Proteome of unstimulated human HEK293T cells stably expressing the chemokine receptor CCR2 (rows 1–415 of 7066)

FlpIn-HEK293T cells, a human embryonic kidney-derived line, were engineered to stably express CC chemokine receptor 2 (CCR2). CCR2 is a G protein-coupled receptor that binds the chemokine CCL2 and drives monocyte recruitment in inflammation. This sample is the untreated baseline, taken before any CCL2 was added, and whole-cell lysate was measured by data-independent acquisition mass spectrometry.

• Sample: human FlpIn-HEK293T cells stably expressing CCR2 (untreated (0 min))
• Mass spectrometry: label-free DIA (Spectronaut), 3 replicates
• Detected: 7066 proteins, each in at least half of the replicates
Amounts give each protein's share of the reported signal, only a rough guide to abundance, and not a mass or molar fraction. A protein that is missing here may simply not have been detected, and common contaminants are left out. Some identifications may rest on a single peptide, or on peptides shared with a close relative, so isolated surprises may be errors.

• H2AC4/H2AC25/H2AC6 [P04908]; 44000 ppm
• H2BC12L [P57053]; 36000 ppm
• EEF1A1 [P68104]; 23000 ppm
• ACTB [P60709]; 23000 ppm
• TUBA1A [Q71U36]; 18000 ppm
• TUBB4B [P68371]; 14000 ppm
• GAPDH [P04406]; 12000 ppm
• H4C1 [P62805]; 12000 ppm
• H1-2 [P16403]; 12000 ppm
• CKB [P12277]; 11000 ppm
• HSPA1A/HSPA1B [P0DMV8]; 11000 ppm
• HSP90AB1 [P08238]; 9500 ppm
• MIF [P14174]; 9300 ppm
• ENO1 [P06733]; 9100 ppm
• PPIA [P62937]; 7400 ppm
• HSPA8 [P11142]; 6600 ppm
• PKM [P14618]; 5900 ppm
• TUBB2B [Q9BVA1]; 5600 ppm
• RPS27A [P62979]; 5400 ppm
• VIM [P08670]; 5300 ppm
• PFN1 [P07737]; 5200 ppm
• TUBA4A [P68366]; 5100 ppm
• HSP90AA1 [P07900]; 5000 ppm
• EEF2 [P13639]; 4700 ppm
• RPLP2 [P05387]; 4500 ppm
• TUBB [P07437]; 4300 ppm
• HNRNPU [Q00839]; 4200 ppm
• PRDX1 [Q06830]; 4100 ppm
• TPI1 [P60174]; 4100 ppm
• YWHAB [P31946]; 3900 ppm
• H3C1/H3-3A/H3-4/… [P68431]; 3900 ppm
• NPM1 [P06748]; 3900 ppm
• NME2 [P22392]; 3700 ppm
• EIF5A [P63241]; 3500 ppm
• HSPD1 [P10809]; 3400 ppm
• HSPE1 [P61604]; 3400 ppm
• EIF4A1 [P60842]; 3400 ppm
• HNRNPA1 [P09651]; 3300 ppm
• RPL4 [P36578]; 3000 ppm
• NCL [P19338]; 2900 ppm
• DDX39B [Q13838]; 2900 ppm
• LDHB [P07195]; 2700 ppm
• ALDOA [P04075]; 2700 ppm
• HNRNPK [P61978]; 2600 ppm
• RAN [P62826]; 2500 ppm
• PTMA [P06454]; 2500 ppm
• HNRNPA2B1 [P22626]; 2500 ppm
• MDH2 [P40926]; 2500 ppm
• H1-4 [P10412]; 2500 ppm
• ACTC1/ACTA1 [P68032]; 2400 ppm
• RPLP1 [P05386]; 2400 ppm
• SOD1 [P00441]; 2400 ppm
• HSPA9 [P38646]; 2300 ppm
• HNRNPD [Q14103]; 2200 ppm
• EEF1G [P26641]; 2200 ppm
• RPS3A [P61247]; 2200 ppm
• RPL6 [Q02878]; 2200 ppm
• TAGLN2 [P37802]; 2200 ppm
• RPS18 [P62269]; 2200 ppm
• GLO1 [Q04760]; 2100 ppm
• RPS5 [P46782]; 2100 ppm
• ATP5F1B [P06576]; 2100 ppm
• NACA [E9PAV3]; 2100 ppm
• ATP5F1A [P25705]; 2100 ppm
• ACTN4 [O43707]; 2100 ppm
• TXN [P10599]; 2100 ppm
• RPS4X [P62701]; 2100 ppm
• RPS9 [P46781]; 2000 ppm
• PGAM1 [P18669]; 2000 ppm
• CCT8 [P50990]; 1900 ppm
• UBA1 [P22314]; 1900 ppm
• SET [Q01105]; 1900 ppm
• PGK1 [P00558]; 1900 ppm
• ACTG1 [P63261]; 1900 ppm
• UCHL1 [P09936]; 1800 ppm
• LDHA [P00338]; 1800 ppm
• CANX [P27824]; 1800 ppm
• KPNB1 [Q14974]; 1800 ppm
• CCT3 [P49368]; 1800 ppm
• CFL1 [P23528]; 1800 ppm
• STMN1 [P16949]; 1800 ppm
• C1QBP [Q07021]; 1800 ppm
• SYNCRIP [O60506]; 1800 ppm
• RPL11 [P62913]; 1700 ppm
• RPS25 [P62851]; 1700 ppm
• SRSF3 [P84103]; 1700 ppm
• PDIA6 [Q15084]; 1700 ppm
• RPL13 [P26373]; 1700 ppm
• RPS19 [P39019]; 1600 ppm
• RPL12 [P30050]; 1600 ppm
• RPS3 [P23396]; 1600 ppm
• RPSA [P08865]; 1600 ppm
• TRIM4 [Q9C037]; 1600 ppm
• PRDX6 [P30041]; 1600 ppm
• XRCC6 [P12956]; 1600 ppm
• HNRNPC [P07910]; 1600 ppm
• RPS13 [P62277]; 1600 ppm
• PLCG2 [P16885]; 1600 ppm
• FUS [P35637]; 1600 ppm
• RPL27A [P46776]; 1500 ppm
• HMGB1 [P09429]; 1500 ppm
• DHX9 [Q08211]; 1500 ppm
• PARP1 [P09874]; 1400 ppm
• RPS15A [P62244]; 1400 ppm
• HNRNPH1 [P31943]; 1400 ppm
• DDX3X [O00571]; 1400 ppm
• STIP1 [P31948]; 1400 ppm
• SLC25A5 [P05141]; 1400 ppm
• GPI [P06744]; 1400 ppm
• CALR [P27797]; 1400 ppm
• CCT4 [P50991]; 1400 ppm
• MACROH2A1 [O75367]; 1400 ppm
• RPL7A [P62424]; 1400 ppm
• PHGDH [O43175]; 1400 ppm
• RPL13A [P40429]; 1400 ppm
• RPS28 [P62857]; 1400 ppm
• SUB1 [P53999]; 1400 ppm
• RPL24 [P83731]; 1300 ppm
• HNRNPA3 [P51991]; 1300 ppm
• RPL7 [P18124]; 1300 ppm
• VCP [P55072]; 1300 ppm
• CCT2 [P78371]; 1300 ppm
• ANXA5 [P08758]; 1300 ppm
• HSPA5 [P11021]; 1300 ppm
• HNRNPM [P52272]; 1300 ppm
• FASN [P49327]; 1300 ppm
• EEF1D [P29692]; 1200 ppm
• GOT2 [P00505]; 1200 ppm
• PRDX2 [P32119]; 1200 ppm
• ENO2 [P09104]; 1200 ppm
• DDX17 [Q92841]; 1200 ppm
• PRDX3 [P30048]; 1200 ppm
• PPA1 [Q15181]; 1200 ppm
• RPL27 [P61353]; 1200 ppm
• MATR3 [P43243]; 1200 ppm
• PARK7 [Q99497]; 1200 ppm
• RPL23 [P62829]; 1200 ppm
• PCNA [P12004]; 1200 ppm
• CCT5 [P48643]; 1200 ppm
• PDIA3 [P30101]; 1200 ppm
• H2BC26 [Q8N257]; 1200 ppm
• XRCC5 [P13010]; 1100 ppm
• RPL36 [Q9Y3U8]; 1100 ppm
• AHCY [P23526]; 1100 ppm
• NAP1L1 [P55209]; 1100 ppm
• RPS16 [P62249]; 1100 ppm
• RPS6 [P62753]; 1100 ppm
• RPL31 [P62899]; 1100 ppm
• TPM4 [P67936]; 1100 ppm
• PHB1 [P35232]; 1100 ppm
• SRSF1 [Q07955]; 1100 ppm
• RPLP0 [P05388]; 1100 ppm
• VDAC1 [P21796]; 1100 ppm
• HSP90B1 [P14625]; 1100 ppm
• KHSRP [Q92945]; 1100 ppm
• PABPC1 [P11940]; 1100 ppm
• ARF1 [P84077]; 1000 ppm
• EEF1B2 [P24534]; 1000 ppm
• SRSF2 [Q01130]; 1000 ppm
• RPL10A [P62906]; 1000 ppm
• RPS2 [P15880]; 1000 ppm
• RPL26L1 [Q9UNX3]; 1000 ppm
• YWHAZ [P63104]; 1000 ppm
• RPL5 [P46777]; 1000 ppm
• PTGES3 [Q15185]; 1000 ppm
• LRRC59 [Q96AG4]; 1000 ppm
• NME1 [P15531]; 1000 ppm
• RPL17 [P18621]; 990 ppm
• RPS12 [P25398]; 990 ppm
• RPS7 [P62081]; 990 ppm
• ILF3 [Q12906]; 990 ppm
• RACK1 [P63244]; 990 ppm
• H2AZ1/H2AZ2 [P0C0S5]; 980 ppm
• KPNA2 [P52292]; 970 ppm
• TUFM [P49411]; 960 ppm
• HSP90AB2P [Q58FF8]; 960 ppm
• PPP2R1A [P30153]; 950 ppm
• FUBP1 [Q96AE4]; 940 ppm
• MDH1 [P40925]; 940 ppm
• RBBP4 [Q09028]; 940 ppm
• GANAB [Q14697]; 930 ppm
• VDAC2 [P45880]; 920 ppm
• PHB2 [Q99623]; 920 ppm
• SERBP1 [Q8NC51]; 920 ppm
• UBE2N [P61088]; 920 ppm
• P4HB [P07237]; 910 ppm
• APRT [P07741]; 900 ppm
• PCBP2 [Q15366]; 900 ppm
• TMPO [P42166]; 890 ppm
• ATIC [P31939]; 890 ppm
• TUBB6 [Q9BUF5]; 880 ppm
• SFPQ [P23246]; 880 ppm
• RPL3 [P39023]; 870 ppm
• MYL6 [P60660]; 860 ppm
• RANBP1 [P43487]; 860 ppm
• RPS21 [P63220]; 860 ppm
• ILF2 [Q12905]; 850 ppm
• HSPA4 [P34932]; 850 ppm
• GSTO1 [P78417]; 840 ppm
• NONO [Q15233]; 840 ppm
• PGD [P52209]; 830 ppm
• RPL14 [P50914]; 830 ppm
• SLC25A3 [Q00325]; 830 ppm
• NASP [P49321]; 820 ppm
• TCP1 [P17987]; 810 ppm
• CCT6A [P40227]; 800 ppm
• KRT8 [P05787]; 790 ppm
• PTBP1 [P26599]; 790 ppm
• CCT7 [Q99832]; 790 ppm
• RPL18 [Q07020]; 790 ppm
• HNRNPDL [O14979]; 790 ppm
• HNRNPAB [Q99729]; 770 ppm
• CS [O75390]; 770 ppm
• P62158; 770 ppm
• MTHFD1 [P11586]; 750 ppm
• IPO5 [O00410]; 750 ppm
• YBX3 [P16989]; 750 ppm
• RPS20 [P60866]; 740 ppm
• RPS8 [P62241]; 740 ppm
• YWHAE [P62258]; 740 ppm
• HNRNPL [P14866]; 740 ppm
• PPP2CB [P62714]; 740 ppm
• ARHGDIA [P52565]; 730 ppm
• UBE2L3 [P68036]; 730 ppm
• SHMT2 [P34897]; 720 ppm
• CLTC [Q00610]; 720 ppm
• TRIM28 [Q13263]; 720 ppm
• FKBP1A [P62942]; 710 ppm
• DDX21 [Q9NR30]; 710 ppm
• TKT [P29401]; 700 ppm
• MCM3 [P25205]; 700 ppm
• RDX [P35241]; 680 ppm
• RPL9 [P32969]; 680 ppm
• GDI2 [P50395]; 680 ppm
• RPS17 [P08708]; 670 ppm
• HNRNPR [O43390]; 670 ppm
• SNRNP70 [P08621]; 660 ppm
• PPIB [P23284]; 660 ppm
• PRKCSH [P14314]; 660 ppm
• LMNB1 [P20700]; 650 ppm
• ACLY [P53396]; 650 ppm
• RPL15 [P61313]; 650 ppm
• RPL23A [P62750]; 640 ppm
• PRDX4 [Q13162]; 640 ppm
• PA2G4 [Q9UQ80]; 630 ppm
• ATP5PO [P48047]; 630 ppm
• FAU [P62861]; 630 ppm
• PAICS [P22234]; 620 ppm
• RAB1B [Q9H0U4]; 620 ppm
• PEBP1 [P30086]; 620 ppm
• FABP5 [Q01469]; 610 ppm
• RPS27L [Q71UM5]; 610 ppm
• ELAVL1 [Q15717]; 610 ppm
• HPRT1 [P00492]; 610 ppm
• DDX5 [P17844]; 600 ppm
• SNU13 [P55769]; 600 ppm
• NAP1L4 [Q99733]; 600 ppm
• TPM3 [P06753]; 600 ppm
• TARS1 [P26639]; 600 ppm
• ACOT7 [O00154]; 590 ppm
• CAND1 [Q86VP6]; 590 ppm
• G3BP1 [Q13283]; 590 ppm
• HNRNPF [P52597]; 590 ppm
• MAT2A [P31153]; 580 ppm
• FBL [P22087]; 580 ppm
• SSB [P05455]; 580 ppm
• U2AF2 [P26368]; 570 ppm
• SRSF7 [Q16629]; 570 ppm
• RPS10 [P46783]; 570 ppm
• HACD3 [Q9P035]; 560 ppm
• TBCA [O75347]; 560 ppm
• CYCS [P99999]; 560 ppm
• MYH10 [P35580]; 550 ppm
• GLRX3 [O76003]; 550 ppm
• SND1 [Q7KZF4]; 540 ppm
• SRSF6 [Q13247]; 540 ppm
• DEK [P35659]; 540 ppm
• SNRPE [P62304]; 540 ppm
• ALYREF [Q86V81]; 540 ppm
• FKBP4 [Q02790]; 540 ppm
• HSPH1 [Q92598]; 530 ppm
• ANXA2 [P07355]; 520 ppm
• PDCD5 [O14737]; 520 ppm
• MYH9 [P35579]; 520 ppm
• FLNA [P21333]; 520 ppm
• SNRPD3 [P62318]; 510 ppm
• VAPA [Q9P0L0]; 510 ppm
• EWSR1 [Q01844]; 510 ppm
• UBE2V1 [Q13404]; 510 ppm
• HINT1 [P49773]; 510 ppm
• TRAP1 [Q12931]; 510 ppm
• PGRMC1 [O00264]; 510 ppm
• CDC42 [P60953]; 510 ppm
• RPL35A [P18077]; 510 ppm
• EIF3CL/EIF3C [B5ME19]; 500 ppm
• ATP1A3 [P13637]; 500 ppm
• HNRNPH3 [P31942]; 500 ppm
• EIF4G1 [Q04637]; 490 ppm
• RPL18A [Q02543]; 480 ppm
• PCBP1 [Q15365]; 480 ppm
• PSMA1 [P25786]; 480 ppm
• CDK16 [Q00536]; 480 ppm
• RPL22 [P35268]; 480 ppm
• ALDH18A1 [P54886]; 480 ppm
• DARS1 [P14868]; 480 ppm
• HSD17B10 [Q99714]; 470 ppm
• MYL12B/MYL12A [O14950]; 470 ppm
• LCP1 [P13796]; 470 ppm
• OLA1 [Q9NTK5]; 470 ppm
• UBB/UBC [P0CG47]; 470 ppm
• RHOC [P08134]; 470 ppm
• GMPS [P49915]; 460 ppm
• RPL38 [P63173]; 460 ppm
• STMN2 [Q93045]; 460 ppm
• GART [P22102]; 460 ppm
• PSMB2 [P49721]; 460 ppm
• SNRPA1 [P09661]; 460 ppm
• ACP1 [P24666]; 460 ppm
• IGF2BP1 [Q9NZI8]; 460 ppm
• RPN1 [P04843]; 450 ppm
• TALDO1 [P37837]; 450 ppm
• RCC2 [Q9P258]; 450 ppm
• ST13 [P50502]; 450 ppm
• UBE2I [P63279]; 450 ppm
• TIMM13 [Q9Y5L4]; 450 ppm
• RAC1 [P63000]; 450 ppm
• BTF3 [P20290]; 440 ppm
• IMPDH2 [P12268]; 440 ppm
• SLC25A6 [P12236]; 440 ppm
• PRKDC [P78527]; 440 ppm
• LSM3 [P62310]; 440 ppm
• EIF3A [Q14152]; 440 ppm
• RPL34 [P49207]; 430 ppm
• SRSF9 [Q13242]; 430 ppm
• SSRP1 [Q08945]; 430 ppm
• AK2 [P54819]; 430 ppm
• ISYNA1 [Q9NPH2]; 430 ppm
• UBA2 [Q9UBT2]; 430 ppm
• RBM14 [Q96PK6]; 430 ppm
• SULT1A1 [P50225]; 430 ppm
• CAPZA2 [P47755]; 420 ppm
• DCTN2 [Q13561]; 420 ppm
• ATP1A1 [P05023]; 420 ppm
• SKP1 [P63208]; 420 ppm
• CBR1 [P16152]; 420 ppm
• PDIA4 [P13667]; 420 ppm
• FEN1 [P39748]; 420 ppm
• TIMM50 [Q3ZCQ8]; 410 ppm
• TPT1 [P13693]; 410 ppm
• SRM [P19623]; 410 ppm
• CLIC1 [O00299]; 410 ppm
• PGRMC2 [O15173]; 410 ppm
• ANP32A [P39687]; 410 ppm
• OAT [P04181]; 410 ppm
• GTF2I [P78347]; 410 ppm
• WARS1 [P23381]; 410 ppm
• RANGAP1 [P46060]; 400 ppm
• SARNP [P82979]; 400 ppm
• ATP1B3 [P54709]; 400 ppm
• FKBP3 [Q00688]; 400 ppm
• SRSF10 [O75494]; 400 ppm
• RPL32 [P62910]; 400 ppm
• PFDN2 [Q9UHV9]; 400 ppm
• RPL19 [P84098]; 400 ppm
• NARS1 [O43776]; 400 ppm
• TMSB10 [P63313]; 400 ppm
• MTIF3 [Q9H2K0]; 400 ppm
• DDX1 [Q92499]; 400 ppm
• NUDC [Q9Y266]; 400 ppm
• ETFB [P38117]; 400 ppm
• PNP [P00491]; 390 ppm
• PIN1 [Q13526]; 390 ppm
• SUMO2 [P61956]; 390 ppm
• TOP1 [P11387]; 390 ppm
• CAD [P27708]; 380 ppm
• RAB7A [P51149]; 380 ppm
• CYB5R3 [P00387]; 380 ppm
• ETF1 [P62495]; 380 ppm
• FBLL1 [A6NHQ2]; 380 ppm
• RAD23B [P54727]; 380 ppm
• NSUN2 [Q08J23]; 370 ppm
• PSMD2 [Q13200]; 370 ppm
• EIF3G [O75821]; 370 ppm
• RPL8 [P62917]; 370 ppm
• EFTUD2 [Q15029]; 370 ppm
• YWHAQ [P27348]; 370 ppm
• LBR [Q14739]; 370 ppm
• IRS4 [O14654]; 370 ppm
• AKR1A1 [P14550]; 370 ppm
• CALU [O43852]; 360 ppm
• CDK1 [P06493]; 360 ppm
• PSMA5 [P28066]; 360 ppm
• SF3A3 [Q12874]; 360 ppm
• PSMC3 [P17980]; 360 ppm
• SAE1 [Q9UBE0]; 360 ppm
• CAPZB [P47756]; 360 ppm
• LTA4H [P09960]; 360 ppm
• SMC4 [Q9NTJ3]; 360 ppm
• KHDRBS1 [Q07666]; 360 ppm
• PFAS [O15067]; 360 ppm
• RUVBL1 [Q9Y265]; 360 ppm
• STUB1 [Q9UNE7]; 350 ppm
• ANXA6 [P08133]; 350 ppm
• MCM7 [P33993]; 350 ppm
• RARS1 [P54136]; 350 ppm
• DNAJA1 [P31689]; 350 ppm
• RPS11 [P62280]; 350 ppm
• MCM4 [P33991]; 350 ppm
• HMGCS1 [Q01581]; 350 ppm
• YBX1 [P67809]; 350 ppm
• MRPL12 [P52815]; 350 ppm
• ASNS [P08243]; 350 ppm
• NOP56 [O00567]; 350 ppm
• RBMX [P38159]; 350 ppm
• CYB5B [O43169]; 350 ppm

The most abundant proteins are core histones, translation elongation factors, actin, tubulins, glycolytic enzymes and chaperones, as expected for a fast-growing cultured line. Creatine kinase B ranks unusually high, which fits the known neuronal-like features of HEK293-derived cells.